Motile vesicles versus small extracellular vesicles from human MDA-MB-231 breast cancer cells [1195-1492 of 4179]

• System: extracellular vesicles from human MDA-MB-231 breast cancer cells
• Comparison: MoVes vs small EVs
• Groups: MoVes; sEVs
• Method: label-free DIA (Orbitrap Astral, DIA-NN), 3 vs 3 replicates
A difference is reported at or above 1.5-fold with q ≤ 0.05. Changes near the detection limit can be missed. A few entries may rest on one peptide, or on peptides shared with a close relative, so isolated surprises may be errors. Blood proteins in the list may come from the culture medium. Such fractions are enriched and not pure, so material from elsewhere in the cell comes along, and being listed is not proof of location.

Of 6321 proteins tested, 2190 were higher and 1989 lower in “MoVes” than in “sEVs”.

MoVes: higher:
• GATD3, Glutamine amidotransferase-like class 1 domain-containing protein 3, mitochondrial [24×, 3/3 agree]
• NDUFA2, NADH dehydrogenase [ubiquinone] 1 alpha subcomplex subunit 2 [24×, 3/3 agree]
• CNTNAP1, Contactin-associated protein 1 [23×, 3/3 agree]
• MRPS28, Small ribosomal subunit protein bS1m [23×, 3/3 agree]
• TMX3, Protein disulfide-isomerase TMX3 [23×, 3/3 agree]
• CYB5A, Cytochrome b5 [23×, 3/3 agree]
• PRORP, Mitochondrial ribonuclease P catalytic subunit [23×, 3/3 agree]
• NOA1, Nitric oxide-associated protein 1 [23×, 3/3 agree]
• XPNPEP3, Xaa-Pro aminopeptidase 3 [23×, 3/3 agree]
• CLPB, Mitochondrial disaggregase [23×, 3/3 agree]
• GTPBP10, GTP-binding protein 10 [23×, 3/3 agree]
• SLC37A4, Glucose-6-phosphate exchanger SLC37A4 [23×, 3/3 agree]
• ERG28, Ergosterol biosynthetic protein 28 homolog [23×, 3/3 agree]
• OXNAD1, Oxidoreductase NAD-binding domain-containing protein 1 [23×, 3/3 agree]
• LPCAT3, Lysophospholipid acyltransferase 5 [23×, 3/3 agree]
• AGPAT5, 1-acyl-sn-glycerol-3-phosphate acyltransferase epsilon [23×, 3/3 agree]
• ETHE1, Persulfide dioxygenase ETHE1, mitochondrial [22×, 3/3 agree]
• ATP5F1B, ATP synthase F(1) complex subunit beta, mitochondrial [22×, 3/3 agree]
• SYNJ2BP, Synaptojanin-2-binding protein [22×, 3/3 agree]
• PPIB, Peptidyl-prolyl cis-trans isomerase B [22×, 3/3 agree]
• MMP24OS, Protein MMP24OS [22×, 3/3 agree]
• LMF2, Lipase maturation factor 2 [22×, 3/3 agree]
• PDHB, Pyruvate dehydrogenase E1 component subunit beta, mitochondrial [22×, 3/3 agree]
• LONP1, Lon protease homolog, mitochondrial [22×, 3/3 agree]
• ISCA2, Iron-sulfur cluster assembly 2 homolog, mitochondrial [22×, 3/3 agree]
• TIMM8A, Mitochondrial import inner membrane translocase subunit Tim8 A [22×, 3/3 agree]
• SSBP1, Single-stranded DNA-binding protein, mitochondrial [22×, 3/3 agree]
• H6PD, GDH/6PGL endoplasmic bifunctional protein [22×, 3/3 agree]
• SPG7, Mitochondrial inner membrane m-AAA protease component paraplegin [21×, 3/3 agree]
• SUN2, SUN domain-containing protein 2 [21×, 3/3 agree]
• TMEM33, Transmembrane protein 33 [21×, 3/3 agree]
• SUPV3L1, ATP-dependent RNA helicase SUPV3L1, mitochondrial [21×, 3/3 agree]
• MRPL13, Large ribosomal subunit protein uL13m [21×, 3/3 agree]
• COX5A, Cytochrome c oxidase subunit 5A, mitochondrial [21×, 3/3 agree]
• C6orf136, Uncharacterized protein C6orf136 [21×, 3/3 agree]
• MPDU1, Mannose-P-dolichol utilization defect 1 protein [21×, 3/3 agree]
• GTPBP3, 5-taurinomethyluridine-[tRNA] synthase subunit GTPB3, mitochondrial [21×, 3/3 agree]
• EOGT, EGF domain-specific O-linked N-acetylglucosamine transferase [21×, 3/3 agree]
• GATC, Glutamyl-tRNA(Gln) amidotransferase subunit C, mitochondrial [21×, 3/3 agree]
• MYDGF, Myeloid-derived growth factor [21×, 3/3 agree]
• DNAJC10, DnaJ homolog subfamily C member 10 [21×, 3/3 agree]
• OPA1, Dynamin-like GTPase OPA1, mitochondrial [21×, 3/3 agree]
• PEDS1, Plasmanylethanolamine desaturase 1 [21×, 3/3 agree]
• MRPL46, Large ribosomal subunit protein mL46 [21×, 3/3 agree]
• DMAC1, Distal membrane-arm assembly complex protein 1 [21×, 3/3 agree]
• TECR, Very-long-chain enoyl-CoA reductase [20×, 3/3 agree]
• PPA2, Inorganic pyrophosphatase 2, mitochondrial [20×, 3/3 agree]
• SEC63, Translocation protein SEC63 homolog [20×, 3/3 agree]
• PEX16, Peroxisomal membrane protein PEX16 [20×, 3/3 agree]
• EMC2, ER membrane protein complex subunit 2 [20×, 3/3 agree]
• HARS2, Histidine--tRNA ligase, mitochondrial [20×, 3/3 agree]
• PPTC7, Protein phosphatase PTC7 homolog [20×, 3/3 agree]
• NCEH1, Neutral cholesterol ester hydrolase 1 [20×, 3/3 agree]
• NT5DC2, 5'-nucleotidase domain-containing protein 2 [20×, 3/3 agree]
• ANO10, Anoctamin-10 [20×, 3/3 agree]
• ACAA2, 3-ketoacyl-CoA thiolase, mitochondrial [20×, 3/3 agree]
• MSMO1, Methylsterol monooxygenase 1 [20×, 3/3 agree]
• WFS1, Wolframin [20×, 3/3 agree]
• SUCLA2, Succinate--CoA ligase [ADP-forming] subunit beta, mitochondrial [20×, 3/3 agree]
• ABCB8, Mitochondrial potassium channel ATP-binding subunit [19×, 3/3 agree]
• CAT, Catalase [19×, 3/3 agree]
• ETFA, Electron transfer flavoprotein subunit alpha, mitochondrial [19×, 3/3 agree]
• SFXN4, Sideroflexin-4 [19×, 3/3 agree]
• DHCR7, 7-dehydrocholesterol reductase [19×, 3/3 agree]
• STARD7, StAR-related lipid transfer protein 7, mitochondrial [19×, 3/3 agree]
• PCYOX1, Prenylcysteine oxidase 1 [19×, 3/3 agree]
• DBT, Lipoamide acyltransferase component of branched-chain alpha-keto acid dehydrogenase complex, mitochondrial [19×, 3/3 agree]
• MRPS17, Small ribosomal subunit protein uS17m [19×, 3/3 agree]
• ATP13A1, Endoplasmic reticulum transmembrane helix translocase [19×, 3/3 agree]
• ZMPSTE24, CAAX prenyl protease 1 homolog [19×, 3/3 agree]
• SUN1, SUN domain-containing protein 1 [19×, 3/3 agree]
• ORMDL3, ORM1-like protein 3 [19×, 3/3 agree]
• RMDN1, Regulator of microtubule dynamics protein 1 [19×, 3/3 agree]
• TMED5, Transmembrane emp24 domain-containing protein 5 [19×, 3/3 agree]
• MOGS, Mannosyl-oligosaccharide glucosidase [19×, 3/3 agree]
• SPRYD4, SPRY domain-containing protein 4 [19×, 3/3 agree]
• MESD, LRP chaperone MESD [19×, 3/3 agree]
• ALG10, Dol-P-Glc:Glc(2)Man(9)GlcNAc(2)-PP-Dol alpha-1,2-glucosyltransferase [19×, 3/3 agree]
• HADH, Hydroxyacyl-coenzyme A dehydrogenase, mitochondrial [19×, 3/3 agree]
• IDH3A, Isocitrate dehydrogenase [NAD] subunit alpha, mitochondrial [19×, 3/3 agree]
• VKORC1L1, Vitamin K epoxide reductase complex subunit 1-like protein 1 [19×, 3/3 agree]
• PDIA6, Protein disulfide-isomerase A6 [18×, 3/3 agree]
• RTN4IP1, NAD(P)H oxidoreductase RTN4IP1, mitochondrial [18×, 3/3 agree]
• ACOT13, Acyl-coenzyme A thioesterase 13 [18×, 3/3 agree]
• TSFM, Elongation factor Ts, mitochondrial [18×, 3/3 agree]
• PDK2, [Pyruvate dehydrogenase (acetyl-transferring)] kinase isozyme 2, mitochondrial [18×, 3/3 agree]
• KCNH2, Voltage-gated inwardly rectifying potassium channel KCNH2 [18×, 3/3 agree]
• RCN2, Reticulocalbin-2 [18×, 3/3 agree]
• CALU, Calumenin [18×, 3/3 agree]
• AARS2, Alanine--tRNA ligase, mitochondrial [18×, 3/3 agree]
• MTIF2, Translation initiation factor IF-2, mitochondrial [18×, 3/3 agree]
• UGT8, 2-hydroxyacylsphingosine 1-beta-galactosyltransferase [18×, 3/3 agree]
• ACOT8, Acyl-coenzyme A thioesterase 8 [18×, 3/3 agree]
• MSRB2, Methionine-R-sulfoxide reductase B2, mitochondrial [18×, 3/3 agree]
• MTO1, 5-taurinomethyluridine-[tRNA] synthase subunit MTO1, mitochondrial [18×, 3/3 agree]
• NAT14, Probable N-acetyltransferase 14 [17×, 3/3 agree]
• ACADVL, Very long-chain specific acyl-CoA dehydrogenase, mitochondrial [17×, 3/3 agree]
• HSPA5, Endoplasmic reticulum chaperone BiP [17×, 3/3 agree]
• PNPLA8, Calcium-independent phospholipase A2-gamma [17×, 3/3 agree]
• SLC25A19, Mitochondrial thiamine pyrophosphate carrier [17×, 3/3 agree]
• DIABLO, Diablo IAP-binding mitochondrial protein [17×, 3/3 agree]
• MMUT, Methylmalonyl-CoA mutase, mitochondrial [17×, 3/3 agree]
• TUFM, Elongation factor Tu, mitochondrial [17×, 3/3 agree]
• HMGCL, Hydroxymethylglutaryl-CoA lyase, mitochondrial [17×, 3/3 agree]
• ERMP1, Endoplasmic reticulum metallopeptidase 1 [17×, 3/3 agree]
• MICU2, Calcium uptake protein 2, mitochondrial [17×, 3/3 agree]
• SERPINH1, Serpin H1 [17×, 3/3 agree]
• EMC4, ER membrane protein complex subunit 4 [17×, 3/3 agree]
• ABHD10, Palmitoyl-protein thioesterase ABHD10, mitochondrial [17×, 3/3 agree]
• DPM3, Dolichol-phosphate mannosyltransferase subunit 3 [17×, 3/3 agree]
• ATPAF2, ATP synthase mitochondrial F1 complex assembly factor 2 [17×, 3/3 agree]
• FOXRED1, FAD-dependent oxidoreductase domain-containing protein 1 [17×, 3/3 agree]
• AGPAT2, 1-acyl-sn-glycerol-3-phosphate acyltransferase beta [16×, 3/3 agree]
• ACSF2, Medium-chain acyl-CoA ligase ACSF2, mitochondrial [16×, 3/3 agree]
• MMAB, Corrinoid adenosyltransferase MMAB [16×, 3/3 agree]
• LRPAP1, Alpha-2-macroglobulin receptor-associated protein [16×, 3/3 agree]
• ACSF3, Malonate--CoA ligase ACSF3, mitochondrial [16×, 3/3 agree]
• NUP210, Nuclear pore membrane glycoprotein 210 [16×, 3/3 agree]
• SLC67A1, Solute carrier family 67 member A1 [16×, 3/3 agree]
• HSD17B12, Very-long-chain 3-oxoacyl-CoA reductase [16×, 3/3 agree]
• ACAD8, Isobutyryl-CoA dehydrogenase, mitochondrial [16×, 3/3 agree]
• DGAT1, Diacylglycerol O-acyltransferase 1 [16×, 3/3 agree]
• TFB1M, Dimethyladenosine transferase 1, mitochondrial [16×, 3/3 agree]
• MECR, Enoyl-[acyl-carrier-protein] reductase, mitochondrial [16×, 3/3 agree]
• TRUB2, Pseudouridylate synthase TRUB2, mitochondrial [16×, 3/3 agree]
• DHX30, ATP-dependent RNA helicase DHX30 [16×, 3/3 agree]
• ITPR2, Inositol 1,4,5-trisphosphate-gated calcium channel ITPR2 [15×, 3/3 agree]
• VWA8, von Willebrand factor A domain-containing protein 8 [15×, 3/3 agree]
• UNG, Uracil-DNA glycosylase [15×, 3/3 agree]
• TMX1, Thioredoxin-related transmembrane protein 1 [15×, 3/3 agree]
• CS, Citrate synthase, mitochondrial [15×, 3/3 agree]
• ACAA1, 3-ketoacyl-CoA thiolase, peroxisomal [15×, 3/3 agree]
• RCN1, Reticulocalbin-1 [15×, 3/3 agree]
• PMPCB, Mitochondrial-processing peptidase subunit beta [15×, 3/3 agree]
• FASTKD5, FAST kinase domain-containing protein 5, mitochondrial [15×, 3/3 agree]
• NT5DC3, 5'-nucleotidase domain-containing protein 3 [15×, 3/3 agree]
• PGRMC2, Membrane-associated progesterone receptor component 2 [15×, 3/3 agree]
• HSP90B1, Endoplasmin [15×, 3/3 agree]
• CYB5B, Cytochrome b5 type B [15×, 3/3 agree]
• AASS, Alpha-aminoadipic semialdehyde synthase, mitochondrial [15×, 3/3 agree]
• PDSS1, All trans-polyprenyl-diphosphate synthase PDSS1 [15×, 3/3 agree]
• CCPG1, Cell cycle progression protein 1 [15×, 3/3 agree]
• TAP2, Antigen peptide transporter 2 [15×, 3/3 agree]
• IDH3G, Isocitrate dehydrogenase [NAD] subunit gamma, mitochondrial [15×, 3/3 agree]
• PTPMT1, Phosphatidylglycerophosphatase and protein-tyrosine phosphatase 1 [15×, 3/3 agree]
• POMGNT2, Protein O-linked-mannose beta-1,4-N-acetylglucosaminyltransferase 2 [15×, 3/3 agree]
• BPHL, Serine hydrolase BPHL [15×, 3/3 agree]
• MGME1, Mitochondrial genome maintenance exonuclease 1 [15×, 3/3 agree]
• THEM6, Protein THEM6 [15×, 3/3 agree]

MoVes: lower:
• INTS3, Integrator complex subunit 3 [3.9×, 3/3 agree]
• HCFC1, Host cell factor 1 [3.9×, 3/3 agree]
• RCL1, RNA 3'-terminal phosphate cyclase-like protein [3.9×, 3/3 agree]
• CPSF1, Cleavage and polyadenylation specificity factor subunit 1 [3.9×, 3/3 agree]
• TPCN2, Two pore channel protein 2 [3.9×, 3/3 agree]
• UBA2, SUMO-activating enzyme subunit 2 [3.9×, 3/3 agree]
• THOC6, THO complex subunit 6 [3.9×, 3/3 agree]
• THBD, Thrombomodulin [3.9×, 3/3 agree]
• PTPN2, Tyrosine-protein phosphatase non-receptor type 2 [3.9×, 3/3 agree]
• PSMC5, 26S proteasome regulatory subunit 8 [3.8×, 3/3 agree]
• SACS, Sacsin [3.8×, 3/3 agree]
• MARCHF7, E3 ubiquitin-protein ligase MARCHF7 [3.8×, 3/3 agree]
• CD81, CD81 antigen [3.8×, 3/3 agree]
• UPP1, Uridine phosphorylase 1 [3.8×, 3/3 agree]
• MYCBP2, E3 ubiquitin-protein ligase MYCBP2 [3.8×, 3/3 agree]
• SRBD1, S1 RNA-binding domain-containing protein 1 [3.8×, 3/3 agree]
• JUND, Transcription factor JunD [3.8×, 2/2 agree]
• THOC2, THO complex subunit 2 [3.8×, 3/3 agree]
• MCM6, DNA replication licensing factor MCM6 [3.8×, 3/3 agree]
• GRWD1, Glutamate-rich WD repeat-containing protein 1 [3.8×, 3/3 agree]
• C4A, Complement C4-A [3.8×, 3/3 agree]
• PPM1G, Protein phosphatase 1G [3.8×, 3/3 agree]
• SIN3A, Paired amphipathic helix protein Sin3a [3.8×, 3/3 agree]
• PSMC4, 26S proteasome regulatory subunit 6B [3.8×, 3/3 agree]
• BUB3, Mitotic checkpoint protein BUB3 [3.8×, 3/3 agree]
• RNF11, RING finger protein 11 [3.8×, 3/3 agree]
• NOP58, Nucleolar protein 58 [3.8×, 3/3 agree]
• FAM53C, Protein FAM53C [3.8×, 3/3 agree]
• CA9, Carbonic anhydrase 9 [3.8×, 2/2 agree]
• GOSR2, Golgi SNAP receptor complex member 2 [3.8×, 3/3 agree]
• DCAF1, DDB1- and CUL4-associated factor 1 [3.8×, 3/3 agree]
• BET1L, BET1-like protein [3.8×, 3/3 agree]
• XRCC5, X-ray repair cross-complementing protein 5 [3.8×, 3/3 agree]
• DNMT1, DNA (cytosine-5)-methyltransferase 1 [3.7×, 3/3 agree]
• ARID4B, AT-rich interactive domain-containing protein 4B [3.7×, 2/2 agree]
• DIP2C, Disco-interacting protein 2 homolog C [3.7×, 3/3 agree]
• PSMC6, 26S proteasome regulatory subunit 10B [3.7×, 3/3 agree]
• MECP2, Methyl-CpG-binding protein 2 [3.7×, 3/3 agree]
• CPSF2, Cleavage and polyadenylation specificity factor subunit 2 [3.7×, 3/3 agree]
• UBR4, E3 ubiquitin-protein ligase UBR4 [3.7×, 3/3 agree]
• OCLN, Occludin [3.7×, 3/3 agree]
• TUBGCP3, Gamma-tubulin complex component 3 [3.7×, 3/3 agree]
• SLC38A2, Sodium-coupled neutral amino acid symporter 2 [3.7×, 3/3 agree]
• NEDD4L, E3 ubiquitin-protein ligase NEDD4-like [3.7×, 3/3 agree]
• PSME3, Proteasome activator complex subunit 3 [3.7×, 3/3 agree]
• NOTCH1, Neurogenic locus notch homolog protein 1 [3.7×, 3/3 agree]
• TOP2B, DNA topoisomerase 2-beta [3.7×, 3/3 agree]
• ZFTRAF1, Zinc finger TRAF-type-containing protein 1 [3.7×, 3/3 agree]
• MARS1, Methionine--tRNA ligase, cytoplasmic [3.7×, 3/3 agree]
• CDC5L, Cell division cycle 5-like protein [3.7×, 3/3 agree]
• PIKFYVE, 1-phosphatidylinositol 3-phosphate 5-kinase [3.7×, 2/2 agree]
• TSPAN14, Tetraspanin-14 [3.7×, 3/3 agree]
• BRI3, Membrane protein BRI3 [3.7×, 3/3 agree]
• NELFB, Negative elongation factor B [3.7×, 3/3 agree]
• AFG2A, ATPase family gene 2 protein homolog A [3.7×, 3/3 agree]
• MDFIC, MyoD family inhibitor domain-containing protein [3.6×, 3/3 agree]
• MAPK13, Mitogen-activated protein kinase 13 [3.6×, 3/3 agree]
• MUC1, Mucin-1 [3.6×, 3/3 agree]
• POLR1A, DNA-directed RNA polymerase I subunit RPA1 [3.6×, 3/3 agree]
• SSB, Lupus La protein [3.6×, 3/3 agree]
• MED1, Mediator of RNA polymerase II transcription subunit 1 [3.6×, 2/2 agree]
• WWP1, NEDD4-like E3 ubiquitin-protein ligase WWP1 [3.6×, 3/3 agree]
• SMARCA5, SWI/SNF-related matrix-associated actin-dependent regulator of chromatin subfamily A member 5 [3.6×, 3/3 agree]
• HDAC1, Histone deacetylase 1 [3.6×, 3/3 agree]
• WIPI1, WD repeat domain phosphoinositide-interacting protein 1 [3.6×, 3/3 agree]
• MBD2, Methyl-CpG-binding domain protein 2 [3.6×, 2/2 agree]
• HECTD3, E3 ubiquitin-protein ligase HECTD3 [3.6×, 3/3 agree]
• SF3B4, Splicing factor 3B subunit 4 [3.6×, 3/3 agree]
• POLR3A, DNA-directed RNA polymerase III subunit RPC1 [3.6×, 3/3 agree]
• METTL1, tRNA (guanine-N(7)-)-methyltransferase [3.6×, 3/3 agree]
• UBTF, Nucleolar transcription factor 1 [3.6×, 2/2 agree]
• WDR43, WD repeat-containing protein 43 [3.6×, 3/3 agree]
• WDR74, WD repeat-containing protein 74 [3.6×, 2/2 agree]
• THOC7, THO complex subunit 7 [3.6×, 2/2 agree]
• PDGFRB, Platelet-derived growth factor receptor beta [3.6×, 3/3 agree]
• POLR3B, DNA-directed RNA polymerase III subunit RPC2 [3.6×, 2/2 agree]
• SMU1, WD40 repeat-containing protein SMU1 [3.6×, 3/3 agree]
• NLRP1, NACHT, LRR and PYD domains-containing protein 1 [3.6×, 3/3 agree]
• TRIM33, E3 ubiquitin-protein ligase TRIM33 [3.6×, 3/3 agree]
• GTF2A1, Transcription initiation factor IIA subunit 1 [3.6×, 3/3 agree]
• STK38L, Serine/threonine-protein kinase 38-like [3.5×, 3/3 agree]
• NIFK, MKI67 FHA domain-interacting nucleolar phosphoprotein [3.5×, 3/3 agree]
• ANAPC4, Anaphase-promoting complex subunit 4 [3.5×, 3/3 agree]
• HRH1, Histamine H1 receptor [3.5×, 3/3 agree]
• MFSD1, Lysosomal dipeptide transporter MFSD1 [3.5×, 3/3 agree]
• CYBRD1, Plasma membrane ascorbate-dependent reductase CYBRD1 [3.5×, 3/3 agree]
• DDX27, Probable ATP-dependent RNA helicase DDX27 [3.5×, 3/3 agree]
• CTSH, Pro-cathepsin H [3.5×, 3/3 agree]
• CSF1, Macrophage colony-stimulating factor 1 [3.5×, 3/3 agree]
• CIB1, Calcium and integrin-binding protein 1 [3.5×, 3/3 agree]
• SLC38A9, Neutral amino acid transporter 9 [3.5×, 3/3 agree]
• HNRNPDL, Heterogeneous nuclear ribonucleoprotein D-like [3.5×, 3/3 agree]
• LDLRAD3, Low-density lipoprotein receptor class A domain-containing protein 3 [3.5×, 3/3 agree]
• STX10, Syntaxin-10 [3.5×, 3/3 agree]
• CLCN7, H(+)/Cl(-) exchange transporter 7 [3.5×, 3/3 agree]
• GTPBP4, GTP-binding protein 4 [3.5×, 3/3 agree]
• CTR9, RNA polymerase-associated protein CTR9 homolog [3.5×, 3/3 agree]
• RAD50, DNA repair protein RAD50 [3.5×, 3/3 agree]
• MATR3, Matrin-3 [3.5×, 3/3 agree]
• TMEM200B, Transmembrane protein 200B [3.5×, 3/3 agree]
• STOML1, Stomatin-like protein 1 [3.5×, 3/3 agree]
• PES1, Pescadillo homolog [3.5×, 3/3 agree]
• ELFN2, Protein phosphatase 1 regulatory subunit 29 [3.5×, 3/3 agree]
• RNF213, E3 ubiquitin-protein ligase RNF213 [3.5×, 3/3 agree]
• SNX17, Sorting nexin-17 [3.5×, 3/3 agree]
• HECTD4, Probable E3 ubiquitin-protein ligase HECTD4 [3.5×, 3/3 agree]
• ZZEF1, Zinc finger ZZ-type and EF-hand domain-containing protein 1 [3.5×, 3/3 agree]
• EIF3C, Eukaryotic translation initiation factor 3 subunit C [3.5×, 3/3 agree]
• FTSJ3, pre-rRNA 2'-O-ribose RNA methyltransferase FTSJ3 [3.5×, 2/2 agree]
• MAPK3, Mitogen-activated protein kinase 3 [3.5×, 3/3 agree]
• TPR, Nucleoprotein TPR [3.5×, 3/3 agree]
• GMDS, GDP-mannose 4,6 dehydratase [3.4×, 3/3 agree]
• MDN1, Midasin [3.4×, 3/3 agree]
• FRG1, Protein FRG1 [3.4×, 3/3 agree]
• NOTCH3, Neurogenic locus notch homolog protein 3 [3.4×, 2/2 agree]
• PTTG1IP, Pituitary tumor-transforming gene 1 protein-interacting protein [3.4×, 3/3 agree]
• ANP32A, Acidic leucine-rich nuclear phosphoprotein 32 family member A [3.4×, 3/3 agree]
• TMC6, Transmembrane channel-like protein 6 [3.4×, 3/3 agree]
• RPL21, Large ribosomal subunit protein eL21 [3.4×, 3/3 agree]
• MSH2, DNA mismatch repair protein Msh2 [3.4×, 3/3 agree]
• TOM1L1, TOM1-like protein 1 [3.4×, 3/3 agree]
• BPGM, Bisphosphoglycerate mutase [3.4×, 3/3 agree]
• HNRNPK, Heterogeneous nuclear ribonucleoprotein K [3.4×, 3/3 agree]
• PSMC2, 26S proteasome regulatory subunit 7 [3.4×, 3/3 agree]
• WBP1L, WW domain binding protein 1-like [3.4×, 3/3 agree]
• GAR1, H/ACA ribonucleoprotein complex subunit 1 [3.4×, 3/3 agree]
• WIPF2, WAS/WASL-interacting protein family member 2 [3.4×, 3/3 agree]
• RBBP5, Retinoblastoma-binding protein 5 [3.4×, 3/3 agree]
• IFITM2, Interferon-induced transmembrane protein 2 [3.4×, 2/2 agree]
• COG4, Conserved oligomeric Golgi complex subunit 4 [3.4×, 3/3 agree]
• POLR2A, DNA-directed RNA polymerase II subunit RPB1 [3.4×, 3/3 agree]
• SNRPD3, Small nuclear ribonucleoprotein Sm D3 [3.4×, 3/3 agree]
• RNF5, E3 ubiquitin-protein ligase RNF5 [3.4×, 3/3 agree]
• RBM22, Pre-mRNA-splicing factor RBM22 [3.4×, 3/3 agree]
• LARS1, Leucine--tRNA ligase, cytoplasmic [3.3×, 3/3 agree]
• AMIGO2, Amphoterin-induced protein 2 [3.3×, 3/3 agree]
• AQR, RNA helicase aquarius [3.3×, 3/3 agree]
• ACO1, Cytoplasmic aconitate hydratase [3.3×, 3/3 agree]
• SDE2, Splicing regulator SDE2 [3.3×, 2/2 agree]
• STX8, Syntaxin-8 [3.3×, 3/3 agree]
• ANP32B, Acidic leucine-rich nuclear phosphoprotein 32 family member B [3.3×, 3/3 agree]
• MED23, Mediator of RNA polymerase II transcription subunit 23 [3.3×, 3/3 agree]
• MCM3, DNA replication licensing factor MCM3 [3.3×, 3/3 agree]
• MYBBP1A, Myb-binding protein 1A [3.3×, 3/3 agree]
• LMBRD1, Lysosomal cobalamin transport escort protein LMBD1 [3.3×, 3/3 agree]
• EHD1, EH domain-containing protein 1 [3.3×, 3/3 agree]
• PDAP1, 28 kDa heat- and acid-stable phosphoprotein [3.3×, 3/3 agree]
• WWP2, NEDD4-like E3 ubiquitin-protein ligase WWP2 [3.3×, 3/3 agree]
• TUBGCP2, Gamma-tubulin complex component 2 [3.3×, 3/3 agree]